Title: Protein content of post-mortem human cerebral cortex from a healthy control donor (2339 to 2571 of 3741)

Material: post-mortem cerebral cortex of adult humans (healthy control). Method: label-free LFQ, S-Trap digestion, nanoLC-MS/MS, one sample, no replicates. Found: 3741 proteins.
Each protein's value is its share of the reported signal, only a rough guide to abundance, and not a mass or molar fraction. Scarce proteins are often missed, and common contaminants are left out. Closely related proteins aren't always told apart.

Gene,Name,Share (ppm)
LHPP,Phospholysine phosphohistidine inorganic pyrophosphate phosphatase,21
CACNA1E,Voltage-dependent R-type calcium channel subunit alpha-1E,21
FAM171A2,Protein FAM171A2,21
UBA5,Ubiquitin-like modifier-activating enzyme 5,21
SNU13,NHP2-like protein 1,20
AKR1C3,Aldo-keto reductase family 1 member C3,20
TFRC,Transferrin receptor protein 1,20
FAH,Fumarylacetoacetase,20
ATOX1,Copper transport protein ATOX1,20
DOCK3,Dedicator of cytokinesis protein 3,20
DKK3,Dickkopf-related protein 3,20
SUOX,"Sulfite oxidase, mitochondrial",20
FGF1,Fibroblast growth factor 1,20
CNR1,Cannabinoid receptor 1,20
TAOK1,Serine/threonine-protein kinase TAO1,20
GGA1,ADP-ribosylation factor-binding protein GGA1,20
PTGR2,Prostaglandin reductase 2,20
CDH10,Cadherin-10,20
NRXN2,Neurexin-2,20
CERS2,Ceramide synthase 2,20
PITPNC1,Cytoplasmic phosphatidylinositol transfer protein 1,20
SNRNP70,U1 small nuclear ribonucleoprotein 70 kDa,20
BOLA2,BolA-like protein 2,20
CCDC177,Coiled-coil domain-containing protein 177,20
EEF1E1,Eukaryotic translation elongation factor 1 epsilon-1,20
XPOT,Exportin-T,20
TSNAX,Translin-associated protein X,20
SNRPA,U1 small nuclear ribonucleoprotein A,20
EXOG,"Nuclease EXOG, mitochondrial",20
SMIM13,Small integral membrane protein 13,20
SPG7,Mitochondrial inner membrane m-AAA protease component paraplegin,20
GMDS,"GDP-mannose 4,6 dehydratase",20
NHERF2,Na(+)/H(+) exchange regulatory cofactor NHE-RF2,20
MGST1,Microsomal glutathione S-transferase 1,20
RER1,Protein RER1,20
NUP93,Nuclear pore complex protein Nup93,20
SNAP29,Synaptosomal-associated protein 29,20
HSPB6,Heat shock protein beta-6,20
ASPH,Aspartyl/asparaginyl beta-hydroxylase,20
LSM6,U6 snRNA-associated Sm-like protein LSm6,20
SLC25A20,Mitochondrial carnitine/acylcarnitine carrier protein,19
PRPSAP1,Phosphoribosyl pyrophosphate synthase-associated protein 1,19
DDI2,Protein DDI1 homolog 2,19
HDAC2,Histone deacetylase 2,19
TNS1,Tensin-1,19
ACADS,"Short-chain specific acyl-CoA dehydrogenase, mitochondrial",19
STX6,Syntaxin-6,19
THUMPD1,THUMP domain-containing protein 1,19
TANC2,Protein TANC2,19
GSTM1/GSTM4,Glutathione S-transferase Mu 1,19
EFR3A,Protein EFR3 homolog A,19
WIPF3,WAS/WASL-interacting protein family member 3,19
LRSAM1,E3 ubiquitin-protein ligase LRSAM1,19
MRPL9,Large ribosomal subunit protein bL9m,19
AARSD1,Alanyl-tRNA editing protein Aarsd1,19
CD99,CD99 antigen,19
SRRM2,Serine/arginine repetitive matrix protein 2,19
TRAPPC6B,Trafficking protein particle complex subunit 6B,19
ELMO1,Engulfment and cell motility protein 1,19
RRAGA/RRAGB,Ras-related GTP-binding protein A,19
SMYD5,Protein-lysine N-trimethyltransferase SMYD5,19
ATG5,Autophagy protein 5,19
ADCY2,Adenylate cyclase type 2,19
HECTD3,E3 ubiquitin-protein ligase HECTD3,19
ADAM11,Disintegrin and metalloproteinase domain-containing protein 11,19
FXN,"Frataxin, mitochondrial",19
EIF4G3,Eukaryotic translation initiation factor 4 gamma 3,19
KATNB1,Katanin p80 WD40 repeat-containing subunit B1,19
C6orf136,Uncharacterized protein C6orf136,19
IGHG3,Immunoglobulin heavy constant gamma 3,19
SEC23IP,SEC23-interacting protein,19
SLC7A8,Large neutral amino acids transporter small subunit 2,18
TMED2,Transmembrane emp24 domain-containing protein 2,18
SNRNP40,U5 small nuclear ribonucleoprotein 40 kDa protein,18
CSNK1E,Casein kinase I isoform epsilon,18
AGT,Angiotensinogen,18
ACY1,Aminoacylase-1,18
MARK1,Serine/threonine-protein kinase MARK1,18
NDEL1,Nuclear distribution protein nudE-like 1,18
PCDH7,Protocadherin-7,18
ACTR1B,Beta-centractin,18
FTO,Alpha-ketoglutarate-dependent dioxygenase FTO,18
REEP1,Receptor expression-enhancing protein 1,18
MARK3,MAP/microtubule affinity-regulating kinase 3,18
VTI1B,Vesicle transport through interaction with t-SNAREs homolog 1B,18
TRMT10C,tRNA methyltransferase 10 homolog C,18
ARMCX3,Armadillo repeat-containing X-linked protein 3,18
GHITM,Growth hormone-inducible transmembrane protein,18
RANBP3,Ran-binding protein 3,18
CPNE1,Copine-1,18
LRRC73,Leucine-rich repeat-containing protein 73,18
ACOX1,Peroxisomal acyl-coenzyme A oxidase 1,18
CBR4,3-oxoacyl-[acyl-carrier-protein] reductase,18
CHP1,Calcineurin B homologous protein 1,18
SLC30A9,"Proton-coupled zinc antiporter SLC30A9, mitochondrial",18
CAMSAP1,Calmodulin-regulated spectrin-associated protein 1,18
PTK2,Focal adhesion kinase 1,18
GABRB1,Gamma-aminobutyric acid receptor subunit beta-1,18
GGA3,ADP-ribosylation factor-binding protein GGA3,18
SLC41A3,Solute carrier family 41 member 3,18
ATP5IF1,"ATPase inhibitor, mitochondrial",18
LRRC7,Leucine-rich repeat-containing protein 7,18
RALGAPA1,Ral GTPase-activating protein subunit alpha-1,18
STRN4,Striatin-4,18
MLYCD,"Malonyl-CoA decarboxylase, mitochondrial",18
NOP58,Nucleolar protein 58,18
SPATA20,Spermatogenesis-associated protein 20,18
KIF3B,Kinesin-like protein KIF3B,18
BCLAF1,Bcl-2-associated transcription factor 1,18
KHDRBS3,"KH domain-containing, RNA-binding, signal transduction-associated protein 3",18
H1-2,Histone H1.2,18
ERI3,ERI1 exoribonuclease 3,18
KIFAP3,Kinesin-associated protein 3,18
LAMP2,Lysosome-associated membrane glycoprotein 2,18
PITPNM3,Membrane-associated phosphatidylinositol transfer protein 3,17
IBA57,"Iron-sulfur cluster assembly factor IBA57, mitochondrial",17
LPP,Lipoma-preferred partner,17
FAM98A,Protein FAM98A,17
FDX2,"Ferredoxin-2, mitochondrial",17
LYPLA2,Acyl-protein thioesterase 2,17
NAP1L1,Nucleosome assembly protein 1-like 1,17
DAAM1,Disheveled-associated activator of morphogenesis 1,17
VPS16,Vacuolar protein sorting-associated protein 16 homolog,17
EHD4,EH domain-containing protein 4,17
STRADA,STE20-related kinase adapter protein alpha,17
DDHD2,Triacylglycerol hydrolase DDHD2,17
STX4,Syntaxin-4,17
EPM2A,Laforin,17
PPM1B,Protein phosphatase 1B,17
TCEAL3,Transcription elongation factor A protein-like 3,17
RANBP2,E3 SUMO-protein ligase RanBP2,17
KCNC1,Voltage-gated potassium channel KCNC1,17
NDUFAF3,NADH dehydrogenase [ubiquinone] 1 alpha subcomplex assembly factor 3,17
HEBP2,Heme-binding protein 2,17
HNMT,Histamine N-methyltransferase,17
MROH1,Maestro heat-like repeat-containing protein family member 1,17
COX7A2,"Cytochrome c oxidase subunit 7A2, mitochondrial",17
BCKDHB,"2-oxoisovalerate dehydrogenase subunit beta, mitochondrial",17
MRPS34,Small ribosomal subunit protein mS34,17
KPNA3,Importin subunit alpha-4,17
CETN2,Centrin-2,17
BCKDK,Branched-chain alpha-ketoacid dehydrogenase kinase,17
STT3B,Dolichyl-diphosphooligosaccharide--protein glycosyltransferase subunit STT3B,17
CHN1,N-chimaerin,17
RPS21,Small ribosomal subunit protein eS21,17
PPFIA1,Liprin-alpha-1,17
TACC1,Transforming acidic coiled-coil-containing protein 1,17
RANBP9,Ran-binding protein 9,17
F8A1,40-kDa huntingtin-associated protein,17
PGM3,Phosphoacetylglucosamine mutase,17
RBM4/RBM4B,RNA-binding protein 4,17
CCDC88A,Girdin,17
NOVA1,RNA-binding protein Nova-1,17
SLC2A13,Proton myo-inositol cotransporter,17
DLGAP2,Disks large-associated protein 2,17
ZZEF1,Zinc finger ZZ-type and EF-hand domain-containing protein 1,17
ABHD11,sn-1-specific diacylglycerol lipase ABHD11,17
WDR45,WD repeat domain phosphoinositide-interacting protein 4,17
WDR48,WD repeat-containing protein 48,17
RPTOR,Regulatory-associated protein of mTOR,17
MACROH2A2,Core histone macro-H2A.2,17
GLRX3,Glutaredoxin-3,17
ATL3,Atlastin-3,16
CHTOP,Chromatin target of PRMT1 protein,16
MAGI1,"Membrane-associated guanylate kinase, WW and PDZ domain-containing protein 1",16
FAM241B,Protein FAM241B,16
OGFRL1,Opioid growth factor receptor-like protein 1,16
SCYL1,N-terminal kinase-like protein,16
CDK18,Cyclin-dependent kinase 18,16
EHD2,EH domain-containing protein 2,16
PRKAA1,5'-AMP-activated protein kinase catalytic subunit alpha-1,16
WDR20,WD repeat-containing protein 20,16
RANBP6,Ran-binding protein 6,16
F3,Tissue factor,16
PDLIM5,PDZ and LIM domain protein 5,16
EIF3H,Eukaryotic translation initiation factor 3 subunit H,16
RNPS1,RNA-binding protein with serine-rich domain 1,16
TSPAN15,Tetraspanin-15,16
DCAF7,DDB1- and CUL4-associated factor 7,16
ALDH18A1,Delta-1-pyrroline-5-carboxylate synthase,16
MXRA7,Matrix-remodeling-associated protein 7,16
PIK3C3,Phosphatidylinositol 3-kinase catalytic subunit type 3,16
TMED9,Transmembrane emp24 domain-containing protein 9,16
PTRHD1,Putative peptidyl-tRNA hydrolase PTRHD1,16
APRT,Adenine phosphoribosyltransferase,16
DARS2,"Aspartate--tRNA ligase, mitochondrial",16
PSMD10,26S proteasome non-ATPase regulatory subunit 10,16
CCDC22,Coiled-coil domain-containing protein 22,16
SMS,Spermine synthase,16
TSC2,Tuberin,16
MFSD4A,Major facilitator superfamily domain-containing protein 4A,16
LONRF2,LON peptidase N-terminal domain and RING finger protein 2,16
APLP2,Amyloid beta precursor like protein 2,16
HLA-DRA,"HLA class II histocompatibility antigen, DR alpha chain",16
MMS19,MMS19 nucleotide excision repair protein homolog,16
CD63,CD63 antigen,16
HOOK3,Protein Hook homolog 3,16
NID2,Nidogen-2,16
MAP3K5,Mitogen-activated protein kinase kinase kinase 5,16
VPS4B,Vacuolar protein sorting-associated protein 4B,16
CPM,Carboxypeptidase M,16
NCSTN,Nicastrin,16
USP47,Ubiquitin carboxyl-terminal hydrolase 47,16
EMC2,ER membrane protein complex subunit 2,16
RTN4RL2,Reticulon-4 receptor-like 2,16
FXR2,RNA-binding protein FXR2,16
RBM8A,RNA-binding protein 8A,16
SDCBP,Syntenin-1,16
ACADL,"Long-chain specific acyl-CoA dehydrogenase, mitochondrial",15
VWA8,von Willebrand factor A domain-containing protein 8,15
PGAM2,Phosphoglycerate mutase 2,15
ITCH,E3 ubiquitin-protein ligase Itchy homolog,15
PPIL1,Peptidyl-prolyl cis-trans isomerase-like 1,15
PREX1,"Phosphatidylinositol 3,4,5-trisphosphate-dependent Rac exchanger 1 protein",15
NUMB,Protein numb homolog,15
PIGT,GPI-anchor transamidase component PIGT,15
NIPSNAP3B,Protein NipSnap homolog 3B,15
GBE1,"1,4-alpha-glucan-branching enzyme",15
XRN2,5'-3' exoribonuclease 2,15
EBP,"3-beta-hydroxysteroid-Delta(8),Delta(7)-isomerase",15
DMAC2L,"ATP synthase subunit s, mitochondrial",15
UBE3B,Ubiquitin-protein ligase E3B,15
SRSF2,Serine/arginine-rich splicing factor 2,15
YARS2,"Tyrosine--tRNA ligase, mitochondrial",15
SIPA1L1,Signal-induced proliferation-associated 1-like protein 1,15
TOR1AIP1,Torsin-1A-interacting protein 1,15
SORT1,Sortilin,15
ACIN1,Apoptotic chromatin condensation inducer in the nucleus,15
TRNT1,"CCA tRNA nucleotidyltransferase 1, mitochondrial",15
AGO2,Protein argonaute-2,15
RAB33B,Ras-related protein Rab-33B,15
SRRM1,Serine/arginine repetitive matrix protein 1,15
RSU1,Ras suppressor protein 1,15